CTHT_0056940 Protein phosphatase 1 regulatory subunit 7 in Chaetomium thermophilum

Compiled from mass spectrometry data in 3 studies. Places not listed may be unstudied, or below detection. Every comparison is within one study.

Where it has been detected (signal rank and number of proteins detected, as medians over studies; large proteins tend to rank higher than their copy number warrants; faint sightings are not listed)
cultured cells  #1100 of 5000 (1 study)
mycelium  #2100 of 3700 (1 study)

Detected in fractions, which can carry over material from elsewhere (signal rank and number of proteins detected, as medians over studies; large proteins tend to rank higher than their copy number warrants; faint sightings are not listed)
cultured cells, high-molecular-weight SEC fractions  #710 of 3000 (1 study)